# LOC107903665, Malate dehydrogenase, Gossypium hirsutum

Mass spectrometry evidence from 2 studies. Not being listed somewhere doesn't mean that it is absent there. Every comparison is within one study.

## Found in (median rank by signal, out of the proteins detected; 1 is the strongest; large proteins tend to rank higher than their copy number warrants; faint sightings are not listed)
• pollen, tetrad stage  #25 of 4400 (1 study)
• pollen, uninucleate microspore stage  #67 of 4400 (1 study)
• pollen, binucleate microspore stage  #97 of 4500 (1 study)
• mature pollen  #100 of 4400 (1 study)
• pollen  #99 of 810 (1 study)
• anther  #420 of 3100 (1 study)
• leaf  #730 of 3000 (1 study)